## HEL-S-64p – Glutathione synthetase in Homo sapiens

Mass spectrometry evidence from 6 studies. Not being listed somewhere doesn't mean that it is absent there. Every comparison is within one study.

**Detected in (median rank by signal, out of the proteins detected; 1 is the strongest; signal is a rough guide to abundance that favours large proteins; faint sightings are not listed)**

• coronary artery smooth muscle cells | no. 840 of 3600 (2 studies, 720 to 970)
• craniopharyngioma | no. 1400 of 5300 (1 study)
• T2 cells | no. 1300 of 4700 (1 study)
• hTERT-BJ-5ta fibroblasts | no. 1100 of 2300 (1 study)

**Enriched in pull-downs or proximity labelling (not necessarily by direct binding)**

• streptavidin pull-downs of cell-surface proximity-labelled human MEL562 melanoma cells; TLR7 probe vs IgG control: 5.2× (n=3)